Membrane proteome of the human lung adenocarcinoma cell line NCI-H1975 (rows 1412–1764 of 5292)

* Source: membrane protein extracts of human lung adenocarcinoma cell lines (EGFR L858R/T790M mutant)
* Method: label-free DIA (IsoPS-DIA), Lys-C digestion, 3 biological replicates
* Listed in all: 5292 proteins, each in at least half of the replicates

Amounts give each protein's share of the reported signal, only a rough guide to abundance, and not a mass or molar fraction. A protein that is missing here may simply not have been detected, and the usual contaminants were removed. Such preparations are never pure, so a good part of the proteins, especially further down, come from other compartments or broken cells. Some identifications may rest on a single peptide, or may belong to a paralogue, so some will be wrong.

Gene name	Description	Amount (ppm)	Found in	Usual location
UMPS	Uridine 5'-monophosphate synthase	73	3/3	
ASAH1	Acid ceramidase	73	3/3	lysosome and secreted
FAM234A	Protein FAM234A	73	3/3	membrane
SKIC8	Superkiller complex protein 8	73	3/3	nucleus and cytoplasm
VRK1	Serine/threonine-protein kinase VRK1	73	3/3	nucleus and cytoplasm
TERF2	Telomeric repeat-binding factor 2	73	3/3	nucleus and chromosome
WASHC1/WASH4P/WASH3P/…	WASH complex subunit 1	73	3/3	early endosome membrane and recycling endosome membrane
LIMA1	LIM domain and actin-binding protein 1	73	3/3	cytoplasm and cell junction
SEC22B	Vesicle-trafficking protein SEC22b	73	3/3	endoplasmic reticulum and Golgi
MARK1	Serine/threonine-protein kinase MARK1	73	3/3	cell membrane and cytoplasm
EIF3G	Eukaryotic translation initiation factor 3 subunit G	73	3/3	cytoplasm and nucleus
TOMM5	Mitochondrial import receptor subunit TOM5 homolog	73	3/3	mitochondrion
FARSA	Phenylalanine--tRNA ligase alpha subunit	73	3/3	cytoplasm
EIF2S3	Eukaryotic translation initiation factor 2 subunit 3	73	3/3	cytoplasm and cytosol
FXR1	RNA-binding protein FXR1	72	3/3	cytoplasm and cytoplasmic ribonucleoprotein granule
PRPS2	Ribose-phosphate pyrophosphokinase 2	72	3/3	
ENAH	Protein enabled homolog	72	3/3	cytoplasm and cytoskeleton
MRPS34	Small ribosomal subunit protein mS34	72	3/3	mitochondrion
ANO10	Anoctamin-10	72	3/3	cell membrane
RBM27	RNA-binding protein 27	72	3/3	cytoplasm and nucleus
SUCLG2	Succinate--CoA ligase [GDP-forming] subunit beta, mitochondrial	72	3/3	mitochondrion
LBR	Delta(14)-sterol reductase LBR	72	3/3	nucleus and endoplasmic reticulum
KIDINS220	Kinase D-interacting substrate of 220 kDa	72	3/3	membrane and late endosome
NDUFA10	NADH dehydrogenase [ubiquinone] 1 alpha subcomplex subunit 10, mitochondrial	72	3/3	mitochondrion
NHERF1	Na(+)/H(+) exchange regulatory cofactor NHE-RF1	72	3/3	cytoplasm and apical cell membrane
MGAT1	Alpha-1,3-mannosyl-glycoprotein 2-beta-N-acetylglucosaminyltransferase	72	3/3	Golgi and cytoplasm
TMEM69	Transmembrane protein 69	72	3/3	membrane
PRNP	Major prion protein	72	3/3	cell membrane and Golgi
GABARAPL2	Gamma-aminobutyric acid receptor-associated protein-like 2	71	3/3	cytoplasmic vesicle and autophagosome
QKI	KH domain-containing RNA-binding protein QKI	71	3/3	nucleus and cytoplasm
LPGAT1	Acyl-CoA:lysophosphatidylglycerol acyltransferase 1	71	3/3	endoplasmic reticulum
IDH2	Isocitrate dehydrogenase [NADP], mitochondrial	71	3/3	mitochondrion
BET1	BET1 homolog	71	3/3	endoplasmic reticulum and Golgi
NXF1	Nuclear RNA export factor 1	71	3/3	nucleus and nucleoplasm
NSUN2	RNA cytosine C(5)-methyltransferase NSUN2	71	3/3	nucleus and nucleolus
PRKCA	Protein kinase C alpha type	71	3/3	cytoplasm and cell membrane
DKC1	H/ACA ribonucleoprotein complex subunit DKC1	70	3/3	nucleus and nucleolus
OGA	Protein O-GlcNAcase	70	3/3	nucleus and cytoplasm
C17orf107	Uncharacterized protein C17orf107	70	3/3	
SSR3	Translocon-associated protein subunit gamma	70	3/3	endoplasmic reticulum
RPP30	Ribonuclease P protein subunit p30	70	3/3	nucleus and nucleolus
INTS3	Integrator complex subunit 3	70	3/3	nucleus and cytoplasm
GNAO1	Guanine nucleotide-binding protein G(o) subunit alpha	70	3/3	cell membrane and membrane
SKIC3	Superkiller complex protein 3	70	3/3	cytoplasm and nucleus
SQOR	Sulfide:quinone oxidoreductase, mitochondrial	70	3/3	mitochondrion
EIF2A	Eukaryotic translation initiation factor 2A	70	3/3	
MRPL22	Large ribosomal subunit protein uL22m	69	3/3	mitochondrion
OAS2	2'-5'-oligoadenylate synthase 2	69	3/3	cytoplasm and perinuclear region
GSTK1	Glutathione S-transferase kappa 1	69	3/3	peroxisome
PSMD4	26S proteasome non-ATPase regulatory subunit 4	69	3/3	
DDX10	Probable ATP-dependent RNA helicase DDX10	69	3/3	cytoplasm and nucleus
ARHGEF2	Rho guanine nucleotide exchange factor 2	69	3/3	cytoplasm and cytoskeleton
SRP72	Signal recognition particle subunit SRP72	69	3/3	cytoplasm and endoplasmic reticulum
UGGT1	UDP-glucose:glycoprotein glucosyltransferase 1	69	3/3	endoplasmic reticulum
B4GALT4	Beta-1,4-galactosyltransferase 4	69	3/3	Golgi and secreted
SBDS	Ribosome maturation protein SBDS	69	3/3	cytoplasm and nucleus
TNC	Tenascin	69	3/3	secreted and extracellular space
DNAJC11	DnaJ homolog subfamily C member 11	69	3/3	mitochondrion
FN1	Fibronectin	69	3/3	secreted and extracellular space
AGPS	Alkyldihydroxyacetonephosphate synthase, peroxisomal	69	3/3	peroxisome
POLR2E	DNA-directed RNA polymerases I, II, and III subunit RPABC1	69	3/3	nucleus and nucleolus
CMTM6	CKLF-like MARVEL transmembrane domain-containing protein 6	68	3/3	cell membrane and early endosome membrane
RNPS1	RNA-binding protein with serine-rich domain 1	68	3/3	nucleus and cytoplasm
CCDC15	Coiled-coil domain-containing protein 15	68	3/3	cytoplasm and cytoskeleton
CCM2	Cerebral cavernous malformations 2 protein	68	3/3	cytoplasm
ACOX1	Peroxisomal acyl-coenzyme A oxidase 1	68	3/3	peroxisome
FMNL2	Formin-like protein 2	68	3/3	cytoplasm
SON	Protein SON	68	3/3	nucleus
DBN1	Drebrin	68	3/3	cytoplasm and cell projection
MYO18A	Unconventional myosin-XVIIIa	68	3/3	Golgi and cytoplasm
YBX1	Y-box-binding protein 1	68	3/3	cytoplasm and nucleus
LAP3	Cytosol aminopeptidase	68	3/3	cytoplasm
GPC1	Glypican-1	68	3/3	cell membrane and endosome
VRK2	Serine/threonine-protein kinase VRK2	68	3/3	cytoplasm and endoplasmic reticulum
RPL36A	Large ribosomal subunit protein eL42	68	3/3	cytoplasm
PLD2	Phospholipase D2	68	3/3	cell membrane
PITRM1	Presequence protease, mitochondrial	68	3/3	mitochondrion
PRKAA1	5'-AMP-activated protein kinase catalytic subunit alpha-1	67	3/3	cytoplasm and nucleus
SRPK2	SRSF protein kinase 2	67	3/3	cytoplasm and nucleus
XRN2	5'-3' exoribonuclease 2	67	3/3	nucleus and nucleolus
PIPSL	Putative PIP5K1A and PSMD4-like protein	67	3/3	cytoplasm
ALDH3B1	Aldehyde dehydrogenase family 3 member B1	67	3/3	cell membrane
SLC15A4	Solute carrier family 15 member 4	67	3/3	lysosome and endosome membrane
UBE2L3	Ubiquitin-conjugating enzyme E2 L3	67	3/3	nucleus and cytoplasm
PRXL2A	Peroxiredoxin-like 2A	67	3/3	cytoplasm and secreted
NEXN	Nexilin	67	3/3	cytoplasm and cytoskeleton
ATP6V1E1	V-type proton ATPase subunit E 1	67	3/3	apical cell membrane and cytoplasmic vesicle
SLC38A9	Neutral amino acid transporter 9	67	3/3	lysosome and late endosome membrane
HMOX1	Heme oxygenase 1	67	3/3	endoplasmic reticulum
VPS45	Vacuolar protein sorting-associated protein 45	67	3/3	Golgi and endosome membrane
PURA	Transcriptional activator protein Pur-alpha	66	3/3	nucleus
FRK	Tyrosine-protein kinase FRK	66	3/3	cytoplasm and nucleus
ALDH1B1	Aldehyde dehydrogenase X, mitochondrial	66	3/3	mitochondrion
ADCY3	Adenylate cyclase type 3	66	3/3	cell membrane and cytoplasm
GEMIN5	Gem-associated protein 5	66	3/3	nucleus and nucleoplasm
CIT	Citron Rho-interacting kinase	66	3/3	cytoplasm
LDLR	Low-density lipoprotein receptor	66	3/3	cell membrane and membrane
CCNYL1	Cyclin-Y-like protein 1	66	3/3	cell membrane
CANT1	Soluble calcium-activated nucleotidase 1	66	3/3	endoplasmic reticulum and Golgi
PNN	Pinin	66	3/3	nucleus and cell junction
NARS1	Asparagine--tRNA ligase, cytoplasmic	66	3/3	cytoplasm
MRPL10	Large ribosomal subunit protein uL10m	66	3/3	mitochondrion
MRPL45	Large ribosomal subunit protein mL45	66	3/3	mitochondrion
ROCK2	Rho-associated protein kinase 2	66	3/3	cytoplasm and cell membrane
NT5C3A	Cytosolic 5'-nucleotidase 3A	66	3/3	cytoplasm and endoplasmic reticulum
DHX30	ATP-dependent RNA helicase DHX30	66	3/3	cytoplasm and mitochondrion
TGFBR2	TGF-beta receptor type-2	66	3/3	cell membrane and membrane raft
TOP2B	DNA topoisomerase 2-beta	66	3/3	nucleus and nucleolus
TBL1XR1	F-box-like/WD repeat-containing protein TBL1XR1	66	3/3	nucleus
MMP14	Matrix metalloproteinase-14	66	3/3	cell membrane and melanosome
PIKFYVE	1-phosphatidylinositol 3-phosphate 5-kinase	66	3/3	endosome membrane and early endosome membrane
RAB22A	Ras-related protein Rab-22A	66	3/3	endosome membrane and cell membrane
NDUFC2	NADH dehydrogenase [ubiquinone] 1 subunit C2	66	3/3	mitochondrion
LMNB2	Lamin-B2	65	3/3	nucleus
HELLS	Lymphoid-specific helicase	65	3/3	nucleus
EXOC6B	Exocyst complex component 6B	65	3/3	
SSRP1	FACT complex subunit SSRP1	65	3/3	nucleus and nucleolus
SLC35A4	SLC35A4 upstream open reading frame protein	65	3/3	mitochondrion
ANP32B	Acidic leucine-rich nuclear phosphoprotein 32 family member B	65	3/3	nucleus and cytoplasm
URB1	Nucleolar pre-ribosomal-associated protein 1	65	3/3	nucleus and nucleolus
GNAS	Guanine nucleotide-binding protein G(s) subunit alpha isoforms short	65	3/3	cell membrane
FAM98A	Protein FAM98A	65	3/3	
EIF2AK2	Interferon-induced, double-stranded RNA-activated protein kinase	65	3/3	cytoplasm and nucleus
PDE8A	High affinity cAMP-specific and IBMX-insensitive 3',5'-cyclic phosphodiesterase 8A	65	3/3	
SLC37A3	Sugar phosphate exchanger 3	65	3/3	endoplasmic reticulum and lysosome
GOLIM4	Golgi integral membrane protein 4	65	3/3	Golgi and endosome membrane
GALNT1	Polypeptide N-acetylgalactosaminyltransferase 1	65	3/3	Golgi and secreted
NR1D2	Nuclear receptor subfamily 1 group D member 2	65	3/3	nucleus and cytoplasm
SRP68	Signal recognition particle subunit SRP68	65	3/3	cytoplasm and nucleus
PSME2	Proteasome activator complex subunit 2	65	3/3	
DHX29	ATP-dependent RNA helicase DHX29	65	3/3	cytoplasm
MED15	Mediator of RNA polymerase II transcription subunit 15	65	3/3	cytoplasm and nucleus
PPP4R3A	Serine/threonine-protein phosphatase 4 regulatory subunit 3A	65	3/3	cytoplasm and cytoskeleton
PEX11B	Peroxisomal membrane protein 11B	65	3/3	peroxisome
CSNK1G3	Casein kinase I isoform gamma-3	65	3/3	cytoplasm
AP3M2	AP-3 complex subunit mu-2	64	3/3	Golgi and cytoplasmic vesicle membrane
SYMPK	Symplekin	64	3/3	cytoplasm and cytoskeleton
DCAF13	DDB1- and CUL4-associated factor 13	64	3/3	nucleus and nucleolus
LRRC8D	Volume-regulated anion channel subunit LRRC8D	64	3/3	cell membrane and endoplasmic reticulum
GDI2	Rab GDP dissociation inhibitor beta	64	3/3	cytoplasm and membrane
RAB3GAP2	Rab3 GTPase-activating protein non-catalytic subunit	64	3/3	cytoplasm and endoplasmic reticulum
ATP2C1	Calcium-transporting ATPase type 2C member 1	64	3/3	Golgi
ARPC5L	Actin-related protein 2/3 complex subunit 5-like protein	64	3/3	cytoplasm and cytoskeleton
PIP4K2C	Phosphatidylinositol 5-phosphate 4-kinase type-2 gamma	64	3/3	endoplasmic reticulum and cytoplasm
ARF4	ADP-ribosylation factor 4	64	3/3	Golgi and membrane
GOLGB1	Golgin subfamily B member 1	64	3/3	Golgi
SLC35F2	Solute carrier family 35 member F2	64	3/3	membrane
AP1M1	AP-1 complex subunit mu-1	64	3/3	Golgi and cytoplasmic vesicle
ILVBL	2-hydroxyacyl-CoA lyase 2	64	3/3	endoplasmic reticulum
LYPLA1	Acyl-protein thioesterase 1	63	3/3	cytoplasm and cell membrane
RRP1B	Ribosomal RNA processing protein 1 homolog B	63	3/3	nucleus and nucleolus
GABRA5	Gamma-aminobutyric acid receptor subunit alpha-5	63	3/3	postsynaptic cell membrane and cell membrane
ITCH	E3 ubiquitin-protein ligase Itchy homolog	63	3/3	cell membrane and cytoplasm
DPY30	Protein dpy-30 homolog	63	3/3	nucleus and Golgi
TCOF1	Treacle protein	63	3/3	nucleus and nucleolus
MAP1LC3B2/MAP1LC3B	Microtubule-associated protein 1 light chain 3 beta 2	63	3/3	cytoplasmic vesicle and autophagosome membrane
UQCRB	Cytochrome b-c1 complex subunit 7	63	3/3	mitochondrion
RPS6KA3	Ribosomal protein S6 kinase alpha-3	63	3/3	nucleus and cytoplasm
PLXND1	Plexin-D1	63	3/3	cell membrane and cell projection
ANK2	Ankyrin-2	63	3/3	cytoplasm and cytoskeleton
TST	Thiosulfate sulfurtransferase	63	3/3	mitochondrion
THOC3	THO complex subunit 3	63	3/3	nucleus
RRP1	Ribosomal RNA processing protein 1 homolog A	63	3/3	nucleus and nucleolus
TMEM222	Transmembrane protein 222	63	3/3	membrane and cell projection
NDUFS3	NADH dehydrogenase [ubiquinone] iron-sulfur protein 3, mitochondrial	63	3/3	mitochondrion
POLR1B	DNA-directed RNA polymerase I subunit RPA2	63	3/3	nucleus and nucleolus
RABAC1	Prenylated Rab acceptor protein 1	63	3/3	cell membrane and cytoplasm
AQR	RNA helicase aquarius	63	3/3	nucleus and nucleoplasm
PABPC4	Polyadenylate-binding protein 4	63	3/3	cytoplasm
PTPRG	Receptor-type tyrosine-protein phosphatase gamma	62	3/3	membrane
RHEB	GTP-binding protein Rheb	62	3/3	endomembrane system and lysosome
CDS1	Phosphatidate cytidylyltransferase 1	62	3/3	endoplasmic reticulum
SMARCA1	SWI/SNF-related matrix-associated actin-dependent regulator of chromatin subfamily A member 1	62	3/3	nucleus and chromosome
DDX60	Probable ATP-dependent RNA helicase DDX60	62	3/3	cytoplasm
CCDC134	Coiled-coil domain-containing protein 134	62	3/3	endoplasmic reticulum and secreted
RASAL2	Ras GTPase-activating protein nGAP	62	3/3	
FAM241A	Uncharacterized protein FAM241A	62	3/3	membrane
SRSF7	Serine/arginine-rich splicing factor 7	62	3/3	nucleus and cytoplasm
ATP9B	Probable phospholipid-transporting ATPase IIB	62	3/3	Golgi
DNAJC19	Mitochondrial import inner membrane translocase subunit TIM14	62	3/3	mitochondrion
DNAJC6	Auxilin	62	3/3	cytoplasmic vesicle and clathrin-coated vesicle
PRR11	Proline-rich protein 11	62	3/3	cytoplasm and nucleus
SEC62	Translocation protein SEC62	62	3/3	endoplasmic reticulum
ANP32A	Acidic leucine-rich nuclear phosphoprotein 32 family member A	62	3/3	nucleus and cytoplasm
PRKAR1B	cAMP-dependent protein kinase type I-beta regulatory subunit	61	3/3	cell membrane
YIPF1	Protein YIPF1	61	3/3	Golgi and late endosome membrane
RHOBTB3	Rho-related BTB domain-containing protein 3	61	3/3	Golgi
MTREX	Exosome RNA helicase MTR4	61	3/3	nucleus and nucleoplasm
TXNDC17	Thioredoxin domain-containing protein 17	61	3/3	cytoplasm
AGAP3	Arf-GAP with GTPase, ANK repeat and PH domain-containing protein 3	61	3/3	cytoplasm
IL21	Interleukin-21	61	3/3	secreted
CLIC6	Chloride intracellular channel protein 6	61	3/3	cytoplasm and cell membrane
TEX2	Testis-expressed protein 2	61	3/3	endoplasmic reticulum and nucleus
SAFB	Scaffold attachment factor B1	61	3/3	nucleus
ZDHHC13	Palmitoyltransferase ZDHHC13	61	3/3	Golgi and cytoplasmic vesicle membrane
MCAT	Malonyl-CoA-acyl carrier protein transacylase, mitochondrial	61	3/3	mitochondrion
HNRNPA0	Heterogeneous nuclear ribonucleoprotein A0	61	3/3	nucleus
CEACAM6	Cell adhesion molecule CEACAM6	61	3/3	cell membrane and apical cell membrane
STAM2	Signal transducing adapter molecule 2	61	3/3	cytoplasm and early endosome membrane
SQLE	Squalene monooxygenase	61	3/3	microsome membrane and endoplasmic reticulum
TMX2	Thioredoxin-related transmembrane protein 2	61	3/3	endoplasmic reticulum and mitochondrion
TMEM184C	Transmembrane protein 184C	61	3/3	membrane
STX8	Syntaxin-8	61	3/3	membrane
NUP205	Nuclear pore complex protein Nup205	61	3/3	nucleus and nuclear pore complex
B4GALT6	Beta-1,4-galactosyltransferase 6	61	2/3	Golgi
TMEM259	Membralin	61	3/3	endoplasmic reticulum
HTATSF1	17S U2 SnRNP complex component HTATSF1	61	3/3	nucleus and chromosome
ERP44	Endoplasmic reticulum resident protein 44	61	3/3	endoplasmic reticulum
TMEM63B	Mechanosensitive cation channel TMEM63B	61	3/3	cell membrane and endoplasmic reticulum
CSNK2A2	Casein kinase II subunit alpha'	60	3/3	nucleus and cytoplasm
OSMR	Oncostatin-M-specific receptor subunit beta	60	3/3	membrane
ATP6AP1	V-type proton ATPase subunit S1	60	3/3	endoplasmic reticulum and cytoplasmic vesicle
CCNB1	G2/mitotic-specific cyclin-B1	60	3/3	cytoplasm and nucleus
LIPA	Lysosomal acid lipase/cholesteryl ester hydrolase	60	3/3	lysosome
PSENEN	Gamma-secretase subunit PEN-2	60	3/3	endoplasmic reticulum and Golgi
S100A11	Protein S100-A11	60	3/3	cytoplasm and nucleus
STX7	Syntaxin-7	60	3/3	early endosome membrane
SUCLA2	Succinate--CoA ligase [ADP-forming] subunit beta, mitochondrial	60	3/3	mitochondrion
PNPT1	Polyribonucleotide nucleotidyltransferase 1, mitochondrial	60	3/3	cytoplasm and mitochondrion
PDLIM1	PDZ and LIM domain protein 1	60	3/3	cytoplasm and cytoskeleton
SLC6A8	Sodium- and chloride-dependent creatine transporter 1	60	3/3	cell membrane and apical cell membrane
TSPAN3	Tetraspanin-3	60	3/3	membrane
CDH2	Cadherin-2	60	3/3	cell membrane and sarcolemma
PDXDC1	Pyridoxal-dependent decarboxylase domain-containing protein 1	60	3/3	
TTC7A	Tetratricopeptide repeat protein 7A	60	3/3	cytoplasm and cell membrane
DMAC2L	ATP synthase subunit s, mitochondrial	60	3/3	mitochondrion
CENPV	Centromere protein V	59	3/3	chromosome and centromere
PEX5	Peroxisomal targeting signal 1 receptor	59	3/3	cytoplasm and cytosol
CARS1	Cysteine--tRNA ligase, cytoplasmic	59	3/3	cytoplasm
ARMC1	Armadillo repeat-containing protein 1	59	3/3	cytoplasm and mitochondrion
KIAA2013	Uncharacterized protein KIAA2013	59	3/3	membrane
TGFBR1	TGF-beta receptor type-1	59	3/3	cell membrane and cell junction
EHD2	EH domain-containing protein 2	59	3/3	cell membrane and membrane
PRDX4	Peroxiredoxin-4	59	3/3	cytoplasm and endoplasmic reticulum
TMEM51	Transmembrane protein 51	59	3/3	membrane
FOSL1	Fos-related antigen 1	59	3/3	nucleus
STX6	Syntaxin-6	59	3/3	Golgi and recycling endosome membrane
PGM2L1	Glucose 1,6-bisphosphate synthase	59	3/3	cytoplasm and cytosol
IMP4	U3 small nucleolar ribonucleoprotein protein IMP4	59	3/3	nucleus and nucleolus
STOML2	Stomatin-like protein 2, mitochondrial	59	3/3	cell membrane and mitochondrion
P4HA1	Prolyl 4-hydroxylase subunit alpha-1	59	3/3	endoplasmic reticulum
ARHGAP1	Rho GTPase-activating protein 1	59	3/3	cytoplasm
GPRC5C	G-protein coupled receptor family C group 5 member C	59	3/3	cell membrane and cytoplasmic vesicle membrane
CUL1	Cullin-1	59	3/3	
MRPL53	Large ribosomal subunit protein mL53	59	3/3	mitochondrion
CEPT1	Choline/ethanolaminephosphotransferase 1	58	3/3	endoplasmic reticulum and nucleus
UQCC2	Ubiquinol-cytochrome c reductase complex assembly factor 2	58	3/3	mitochondrion
DDX54	ATP-dependent RNA helicase DDX54	58	3/3	nucleus and nucleolus
PARP9	Protein mono-ADP-ribosyltransferase PARP9	58	3/3	cytoplasm and cytosol
COX14	Cytochrome c oxidase assembly protein COX14	58	3/3	mitochondrion
NOP14	Nucleolar protein 14	58	3/3	nucleus and nucleolus
PCDHB12	Protocadherin beta-12	58	3/3	cell membrane
AP2A2	AP-2 complex subunit alpha-2	58	3/3	cell membrane and membrane
ABCE1	ATP-binding cassette sub-family E member 1	58	3/3	cytoplasm and mitochondrion
FHOD1	FH1/FH2 domain-containing protein 1	58	3/3	cytoplasm and cytoskeleton
MRPS7	Small ribosomal subunit protein uS7m	58	3/3	mitochondrion
LLGL1	Lethal(2) giant larvae protein homolog 1	58	3/3	early endosome membrane and Golgi
SFT2D3	Vesicle transport protein SFT2C	58	3/3	membrane
TPX2	Targeting protein for Xklp2	58	3/3	nucleus and cytoplasm
LTA4H	Leukotriene A-4 hydrolase	58	3/3	cytoplasm
ATP5MJ	ATP synthase F(0) complex subunit j, mitochondrial	58	3/3	mitochondrion
CKMT1A	Creatine kinase U-type, mitochondrial	58	3/3	mitochondrion
TRIP11	Thyroid receptor-interacting protein 11	58	3/3	Golgi and cytoplasm
STING1	Stimulator of interferon genes protein	58	3/3	endoplasmic reticulum and cytoplasm
PEX1	Peroxisomal ATPase PEX1	58	3/3	cytoplasm and cytosol
TRIO	Triple functional domain protein	57	3/3	cytoplasm and cell projection
COX8A	Cytochrome c oxidase subunit 8A, mitochondrial	57	3/3	mitochondrion
DNAJB6	DnaJ homolog subfamily B member 6	57	3/3	cytoplasm and perinuclear region
CGN	Cingulin	57	3/3	cell junction and tight junction
ENTPD3	Ectonucleoside triphosphate diphosphohydrolase 3	57	3/3	cell membrane
EIF3J	Eukaryotic translation initiation factor 3 subunit J	57	3/3	cytoplasm
FKBP10	Peptidyl-prolyl cis-trans isomerase FKBP10	57	3/3	endoplasmic reticulum
NDUFA3	NADH dehydrogenase [ubiquinone] 1 alpha subcomplex subunit 3	57	3/3	mitochondrion
NOP2	28S rRNA (cytosine(4447)-C(5))-methyltransferase	57	3/3	nucleus and nucleolus
CUX1	Protein CASP	57	3/3	Golgi
DIS3	Exosome complex exonuclease RRP44	57	3/3	cytoplasm and nucleus
PAPSS1	Bifunctional 3'-phosphoadenosine 5'-phosphosulfate synthase 1	56	3/3	
ZNF195	Zinc finger protein 195	56	3/3	nucleus
PLEKHG3	Pleckstrin homology domain-containing family G member 3	56	3/3	cytoplasm and cytoskeleton
HMGA1	High mobility group protein HMG-I/HMG-Y	56	3/3	nucleus and chromosome
ARF5	ADP-ribosylation factor 5	56	3/3	Golgi and cytoplasm
LSG1	Large subunit GTPase 1 homolog	56	3/3	cytoplasm and endoplasmic reticulum
TRIM24	Transcription intermediary factor 1-alpha	56	3/3	nucleus and cytoplasm
MYH11	Myosin-11	56	3/3	melanosome
ACP1	Low molecular weight phosphotyrosine protein phosphatase	56	3/3	cytoplasm
MRPL20	Large ribosomal subunit protein bL20m	56	3/3	mitochondrion
NIPAL2	NIPA-like protein 2	56	3/3	membrane
PPFIBP1	Liprin-beta-1	56	3/3	cytoplasm and cell cortex
FUT8	Alpha-(1,6)-fucosyltransferase	56	3/3	Golgi
CTPS1	CTP synthase 1	56	3/3	cytoplasm and cytosol
RPA1	Replication protein A 70 kDa DNA-binding subunit	56	3/3	nucleus and pml body
FH	Fumarate hydratase, mitochondrial	56	3/3	mitochondrion and cytoplasm
SIRPA	Tyrosine-protein phosphatase non-receptor type substrate 1	56	3/3	membrane
WASL	Actin nucleation-promoting factor WASL	56	3/3	cytoplasm and cytoskeleton
SERPINB5	Serpin B5	56	3/3	secreted and extracellular space
LRRC8C	Volume-regulated anion channel subunit LRRC8C	56	3/3	cell membrane and endoplasmic reticulum
PSAT1	Phosphoserine aminotransferase	56	3/3	
PPA2	Inorganic pyrophosphatase 2, mitochondrial	56	3/3	mitochondrion
SEPTIN6	Septin-6	56	3/3	cytoplasm and cytoskeleton
ABCB6	ATP-binding cassette sub-family B member 6	56	3/3	cell membrane and mitochondrion
UBA2	SUMO-activating enzyme subunit 2	56	3/3	cytoplasm and nucleus
ELOB	Elongin-B	56	3/3	nucleus
MRPL12	Large ribosomal subunit protein bL12m	56	3/3	mitochondrion
POLD1	DNA polymerase delta catalytic subunit	55	3/3	nucleus
TLR3	Toll-like receptor 3	55	3/3	endoplasmic reticulum and endosome membrane
IDH1	Isocitrate dehydrogenase [NADP] cytoplasmic	55	3/3	cytoplasm and cytosol
RINT1	RAD50-interacting protein 1	55	3/3	cytoplasm and endoplasmic reticulum
ECHS1	Enoyl-CoA hydratase, mitochondrial	55	3/3	mitochondrion
ERCC2	General transcription and DNA repair factor IIH helicase subunit XPD	55	3/3	nucleus and cytoplasm
TPST1	Protein-tyrosine sulfotransferase 1	55	3/3	Golgi
TIPRL	TIP41-like protein	55	3/3	cytoplasm
PRKCB	Protein kinase C beta type	55	3/3	cytoplasm and nucleus
RBM25	RNA-binding protein 25	55	3/3	nucleus and cytoplasm
HNRNPUL1	Heterogeneous nuclear ribonucleoprotein U-like protein 1	55	3/3	nucleus
NFKB1	Nuclear factor NF-kappa-B p105 subunit	55	3/3	cytoplasm and nucleus
ACTR1B	Beta-centractin	55	3/3	cytoplasm and cytoskeleton
SUGP2	SURP and G-patch domain-containing protein 2	55	3/3	nucleus
WDR44	WD repeat-containing protein 44	55	3/3	cytoplasm and cytosol
PDHX	Pyruvate dehydrogenase protein X component, mitochondrial	55	3/3	mitochondrion
NF1	Neurofibromin	55	3/3	nucleus and nucleolus
RUNDC1	RUN domain-containing protein 1	55	3/3	
PIGS	GPI-anchor transamidase component PIGS	54	3/3	endoplasmic reticulum
YKT6	Synaptobrevin homolog YKT6	54	3/3	cytoplasm and cytosol
VPS51	Vacuolar protein sorting-associated protein 51 homolog	54	3/3	Golgi and recycling endosome
LCK	Tyrosine-protein kinase Lck	54	3/3	cell membrane and cytoplasm
PLCB3	1-phosphatidylinositol 4,5-bisphosphate phosphodiesterase beta-3	54	3/3	cytoplasm and membrane
HMGB1	High mobility group protein B1	54	3/3	nucleus and chromosome
CAPN1	Calpain-1 catalytic subunit	54	3/3	cytoplasm and cell membrane
ALG1	Chitobiosyldiphosphodolichol beta-mannosyltransferase	54	3/3	endoplasmic reticulum
PPP1R12A	Protein phosphatase 1 regulatory subunit 12A	54	3/3	cytoplasm and cytoskeleton
ZMYM3	Zinc finger MYM-type protein 3	53	3/3	nucleus
RPF1	Ribosome production factor 1	53	3/3	nucleus and nucleolus
WDR33	pre-mRNA 3' end processing protein WDR33	53	3/3	nucleus
POLE3	DNA polymerase epsilon subunit 3	53	3/3	nucleus
DHRS3	Short-chain dehydrogenase/reductase 3	53	3/3	membrane
EXOSC2	Exosome complex component RRP4	53	3/3	cytoplasm and nucleus
EMC7	Endoplasmic reticulum membrane protein complex subunit 7	53	3/3	endoplasmic reticulum
SLCO2A1	Solute carrier organic anion transporter family member 2A1	53	3/3	cell membrane and basal cell membrane
AAK1	AP2-associated protein kinase 1	53	3/3	cell membrane and membrane
TMEM205	Transmembrane protein 205	53	3/3	membrane
EEFSEC	Selenocysteine-specific elongation factor	53	3/3	cytoplasm and nucleus
CCDC191	Coiled-coil domain-containing protein 191	53	3/3	
USP9X	Ubiquitin carboxyl-terminal hydrolase 9X	53	3/3	cytoplasm and cytosol
FLVCR1	Choline/ethanolamine transporter FLVCR1	53	3/3	cell membrane and mitochondrion
GGH	Gamma-glutamyl hydrolase	53	3/3	secreted and extracellular space
TXNRD1	Thioredoxin reductase 1, cytoplasmic	53	3/3	cytoplasm and nucleus
ADA	Adenosine deaminase	53	3/3	cell membrane and cell junction
WASHC4	WASH complex subunit 4	53	3/3	early endosome
PFKM	ATP-dependent 6-phosphofructokinase, muscle type	53	3/3	cytoplasm
ACACA	Acetyl-CoA carboxylase 1	53	3/3	cytoplasm and cytosol
CDK5	Cyclin-dependent kinase 5	53	3/3	cytoplasm and nucleus
RAET1L/ULBP2	UL16-binding protein 6	53	3/3	cell membrane and endoplasmic reticulum
VPS29	Vacuolar protein sorting-associated protein 29	53	3/3	cytoplasm and membrane